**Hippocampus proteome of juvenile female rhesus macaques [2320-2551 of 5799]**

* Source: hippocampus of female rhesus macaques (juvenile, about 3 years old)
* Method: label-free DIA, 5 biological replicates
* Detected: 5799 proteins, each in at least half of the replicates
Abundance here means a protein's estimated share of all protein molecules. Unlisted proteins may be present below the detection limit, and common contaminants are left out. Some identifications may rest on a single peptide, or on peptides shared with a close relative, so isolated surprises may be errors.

Rank	Gene or accession	Protein	Share (ppm)
2320	F7DKI5		19
2321	CCDC22	Coiled-coil domain-containing protein 22	19
2322	EGK_18863	Transforming acidic coiled-coil-containing protein C-terminal domain-containing protein	19
2323	TBC1D13	TBC1 domain family member 13	19
2324	F7ADC4		19
2325	A0A1D5Q1D2		19
2326	DARS2	Aspartate--tRNA ligase, mitochondrial	19
2327	JAM2	Junctional adhesion molecule B	19
2328	EGK_04303	CAP-Gly domain-containing protein	19
2329	ATP6V0C	V-type proton ATPase proteolipid subunit	19
2330	PYCR2	Pyrroline-5-carboxylate reductase	19
2331	A0A1D5QFG0		19
2332	F7HC54		19
2333	GFM1	Elongation factor G, mitochondrial	19
2334	SGSM2	Small G protein signaling modulator 2	19
2335	F7D7L3	Ig-like domain-containing protein	19
2336	THRAP3	Thyroid hormone receptor associated protein 3	19
2337	GOLGA7	Golgin subfamily A member 7	19
2338	EXOC5	Exocyst complex component 5	19
2339	SRCAP	Snf2 related CREBBP activator protein	19
2340	ENC1	Ectoderm-neural cortex protein 1	19
2341	F6W8T6		19
2342	I2CXF0		19
2343	SCD5	Stearoyl-CoA desaturase 5	19
2344	A0A1D5Q0S1		19
2345	UPF2	UPF2 regulator of nonsense mediated mRNA decay	19
2346	ACTL6A	Actin-like protein 6A	19
2347	SNX9	Sorting nexin	19
2348	A0A1D5QG24		19
2349	BCAS3	BCAS3 microtubule associated cell migration factor	19
2350	TOMM22	Mitochondrial import receptor subunit TOM22 homolog	19
2351	HSPE1	10 kDa heat shock protein, mitochondrial	19
2352	PMPCB	Mitochondrial-processing peptidase subunit beta	19
2353	A0A1D5QL88		19
2354	PFAS	Phosphoribosylformylglycinamidine synthase	19
2355	TMEM121B	Transmembrane protein 121B	19
2356	GABRA5	Gamma-aminobutyric acid receptor subunit alpha-5	19
2357	UBA2	SUMO-activating enzyme subunit 2	19
2358	RAB9A	small monomeric GTPase	19
2359	BRI3BP	BRI3-binding protein	19
2360	NTNG2	Netrin-G2	19
2361	ARMCX1	Armadillo repeat containing X-linked 1	19
2362	EGK_15853	receptor protein-tyrosine kinase	19
2363	GTPBP1	GTP-binding protein 1	19
2364	POR	NADPH--cytochrome P450 reductase	18
2365	F6W4Z5		18
2366	CDV3	Protein CDV3 homolog isoform b	18
2367	CLINT1	Clathrin interactor 1	18
2368	CCDC92	Coiled-coil domain containing 92	18
2369	CAMSAP3	Calmodulin regulated spectrin associated protein family member 3	18
2370	SH3GLB1	Endophilin-B1	18
2371	ARHGAP44	Rho GTPase-activating protein 44	18
2372	EIF3B	Eukaryotic translation initiation factor 3 subunit B	18
2373	A0A1D5QE69		18
2374	F6YRS3	Ku domain-containing protein	18
2375	A0A1I7Q468		18
2376	FOLH1B	glutamate carboxypeptidase II	18
2377	FBXO41	F-box only protein 41	18
2378	ENTPD2	Ectonucleoside triphosphate diphosphohydrolase 2	18
2379	A0A1D5Q5J0		18
2380	ARHGDIB	Rho GDP dissociation inhibitor beta	18
2381	FAM127A	Family with sequence similarity 127, member A	18
2382	STXBP6	Syntaxin-binding protein 6	18
2383	PLEKHB1	Pleckstrin homology domain containing B1	18
2384	EMC1	ER membrane protein complex subunit 1	18
2385	ATP9A	Phospholipid-transporting ATPase	18
2386	SYBU	Syntabulin	18
2387	ALAD	Delta-aminolevulinic acid dehydratase	18
2388	SEC23A	Protein transport protein SEC23	18
2389	C1QC	Complement C1q C chain	18
2390	GGA3	Golgi associated, gamma adaptin ear containing, ARF binding protein 3	18
2391	NAMPT	Nicotinamide phosphoribosyltransferase	18
2392	F6UQ65		18
2393	RMDN1	Regulator of microtubule dynamics protein 1	18
2394	NF1	Neurofibromin	18
2395	EGK_12823	Ubiquinone biosynthesis protein	18
2396	F7GWY2		18
2397	F6YMP0		18
2398	KIF21B	Kinesin family member 21B	18
2399	LGI3	Leucine-rich repeat LGI family member 3	18
2400	ATM	Serine-protein kinase ATM	18
2401	QARS1	Glutamine--tRNA ligase	18
2402	ADCYAP1R1	ADCYAP receptor type I	18
2403	KLC4	Kinesin light chain	18
2404	A0A1D5QB27		18
2405	TRIO	non-specific serine/threonine protein kinase	18
2406	A0A1D5QBE0		18
2407	A0A1D5Q1T0		18
2408	F7H9G5		18
2409	EGK_04214	RAS protein activator like 1	18
2410	A0A1D5Q938		18
2411	KALRN	Kalirin	18
2412	ECPAS	Proteasome adapter and scaffold protein ECM29	18
2413	CTTNBP2	Cortactin-binding protein 2	18
2414	TNFAIP8L3	TNF alpha induced protein 8 like 3	18
2415	RPN2	Dolichyl-diphosphooligosaccharide--protein glycosyltransferase subunit 2	18
2416	USP47	Ubiquitin carboxyl-terminal hydrolase 47	18
2417	GALM	Aldose 1-epimerase	18
2418	A0A1D5RGD0		18
2419	CRELD1	protein disulfide-isomerase	18
2420	NT5C2	Cytosolic purine 5'-nucleotidase	18
2421	UCKL1	Uridine-cytidine kinase	18
2422	DGKB	Diacylglycerol kinase	18
2423	STX17	Syntaxin-17	18
2424	F7FA51		18
2425	TIAL1	Nucleolysin TIAR	18
2426	EGK_10803	Rho GTPase-activating protein 35	18
2427	DMWD	DM1 locus, WD repeat containing	18
2428	BTF3L4	Transcription factor BTF3	18
2429	A0A1D5QV07		18
2430	BCR	Breakpoint cluster region protein isoform 1	18
2431	A0A1D5QNT4		18
2432	NUDT2	Bis(5'-nucleosyl)-tetraphosphatase [asymmetrical]	18
2433	NECAB2	N-terminal EF-hand calcium-binding protein 2	18
2434	A0A1D5RL09		18
2435	S100A13	Protein S100-A13	18
2436	THADA	tRNA (32-2'-O)-methyltransferase regulator THADA	18
2437	ACSL1	Long-chain-fatty-acid--CoA ligase	18
2438	DGUOK	Deoxyguanosine kinase	18
2439	TTC1	Tetratricopeptide repeat protein 1	17
2440	UBFD1	Ubiquitin domain-containing protein UBFD1	17
2441	MBNL1	Muscleblind like splicing regulator 1	17
2442	TMEM178B	Transmembrane protein 178B	17
2443	STRN4	Striatin-4	17
2444	STK24	Serine/threonine-protein kinase 24	17
2445	F6SPM3	39S ribosomal protein L18, mitochondrial	17
2446	A0A1D5QHI0		17
2447	HDHD5	Haloacid dehalogenase-like hydrolase domain-containing 5	17
2448	A0A1D5RGV4		17
2449	EGK_08045	Arachidonate 15-lipoxygenase	17
2450	YTHDF3	YTH domain-containing family protein	17
2451	NDUFB3	NADH dehydrogenase [ubiquinone] 1 beta subcomplex subunit 3	17
2452	ATXN2L	Ataxin 2 like	17
2453	CELF4	CUGBP Elav-like family member 4	17
2454	EGK_21521	Charged multivesicular body protein 7	17
2455	EIF4G3	Eukaryotic translation initiation factor 4 gamma 3	17
2456	GSTZ1	Maleylacetoacetate isomerase	17
2457	A0A1D5Q7E8		17
2458	A0A1D5Q6B6	Large ribosomal subunit protein eL24	17
2459	A0A1D5QJZ0		17
2460	HMGCS1	Hydroxymethylglutaryl-CoA synthase	17
2461	A0A1D5R2V6		17
2462	ABCB7	Iron-sulfur clusters transporter ABCB7, mitochondrial	17
2463	CARM1	Histone-arginine methyltransferase CARM1	17
2464	F6W6T0		17
2465	SYT12	Synaptotagmin-12	17
2466	ACOT9	Acyl-CoA thioesterase 9	17
2467	SLC7A14	Putative cationic amino acid transporter	17
2468	CLVS2	Clavesin-2	17
2469	APOA2	Apolipoprotein A-II	17
2470	SEC23IP	SEC23-interacting protein	17
2471	CHPT1	Cholinephosphotransferase 1	17
2472	SGTA	Small glutamine-rich tetratricopeptide repeat-containing protein alpha	17
2473	PEX14	Peroxisomal membrane protein PEX14	17
2474	PPP6C	Serine/threonine-protein phosphatase	17
2475	F7CYX8		17
2476	F6WMF8		17
2477	NUDT5	ADP-sugar pyrophosphatase	17
2478	C14H11orf68	Basophilic leukemia-expressed protein Bles03	17
2479	A0A1D5RAS0		17
2480	CPM	Carboxypeptidase M	17
2481	ACSF3	Malonate--CoA ligase ACSF3, mitochondrial	17
2482	A0A1D5QEF1		17
2483	EGK_12814	Copine-2	17
2484	GART	Trifunctional purine biosynthetic protein adenosine-3	17
2485	RPL32	Ribosomal protein L32	17
2486	TANC2	Tetratricopeptide repeat, ankyrin repeat and coiled-coil containing 2	17
2487	EGK_06231	182 kDa tankyrase-1-binding protein	17
2488	F6RVB4		17
2489	REEP2	Receptor expression-enhancing protein	17
2490	CC2D1A	Coiled-coil and C2 domain-containing protein 1A	17
2491	PTRHD1	peptidyl-tRNA hydrolase	17
2492	INF2	Inverted formin-2	17
2493	NCK1	Cytoplasmic protein	17
2494	GTF2I	General transcription factor II-I	17
2495	TMEM126A	Transmembrane protein 126A	17
2496	DST	Dystonin	17
2497	A0A1D5Q3R0		17
2498	EGK_05805	NAD-dependent deacetylase sirtuin-3, mitochondrial	17
2499	AP3B1	AP-3 complex subunit beta	17
2500	A0A1D5R792		17
2501	CCDC124	Coiled-coil domain containing 124	17
2502	A0A1D5Q2U9		17
2503	CLPTM1	CLPTM1 regulator of GABA type A receptor forward trafficking	17
2504	F7ESV5		17
2505	A0A1D5RD66		17
2506	PYCR3	Pyrroline-5-carboxylate reductase	17
2507	RAB39B	RAB39B, member RAS onco family	17
2508	ANP32B	Acidic leucine-rich nuclear phosphoprotein 32 family member	17
2509	ARHGAP23	Rho GTPase activating protein 23	17
2510	CYP4X1	Cytochrome P450 4X1	17
2511	MCEE	Methylmalonyl-CoA epimerase, mitochondrial	16
2512	LYSMD2	LysM and putative peptidoglycan-binding domain-containing protein 2	16
2513	KSR1	Kinase suppressor of ras 1	16
2514	ADCY1	Adenylate cyclase type 1	16
2515	IMPDH2	Inosine-5'-monophosphate dehydrogenase	16
2516	F6X927		16
2517	CHCHD6	Coiled-coil-helix-coiled-coil-helix domain containing 6	16
2518	H9FXU6		16
2519	F7BR59		16
2520	TMEM70	Transmembrane protein 70	16
2521	EGK_14800	High mobility group protein HMG-I/HMG-Y	16
2522	ARHGAP26	Rho GTPase-activating protein 26	16
2523	F7H3T7		16
2524	FAF2	FAS-associated factor 2	16
2525	RABGAP1	Rab GTPase-activating protein 1	16
2526	EGK_20888	Cullin-4B	16
2527	HTR1A	5-hydroxytryptamine receptor 1A	16
2528	PTGS1	Prostaglandin G/H synthase 1	16
2529	APOD	Apolipoprotein D	16
2530	TSG101	Tumor susceptibility 101	16
2531	ECHDC1	Ethylmalonyl-CoA decarboxylase	16
2532	F7CDQ0		16
2533	PRKAA1	5'-AMP-activated protein kinase catalytic subunit alpha-1	16
2534	UFL1	E3 UFM1-protein ligase 1	16
2535	SUCLG2	Succinate--CoA ligase [GDP-forming] subunit beta, mitochondrial	16
2536	A0A1D5QT69		16
2537	CPNE3	Copine-3	16
2538	SPARCL1	SPARC-like protein 1	16
2539	RALYL	RNA-binding Raly-like protein isoform 1	16
2540	CIT	Citron Rho-interacting kinase	16
2541	CRYZL1	Quinone oxidoreductase-like protein 1	16
2542	CNPY2	Protein canopy homolog 2 isoform 2	16
2543	SYT11	Synaptotagmin-11	16
2544	EGK_05469	Mannosyl-oligosaccharide glucosidase	16
2545	F7HGX9		16
2546	EGK_03533	Glucoside xylosyltransferase 1	16
2547	INIP	SOSS complex subunit C	16
2548	PLBD2	Phospholipase B-like	16
2549	VPS24	Charged multivesicular body protein 3 isoform 1	16
2550	KIAA1217	Sickle tail protein homolog isoform 3	16
2551	NUBP1	Cytosolic Fe-S cluster assembly factor NUBP1	16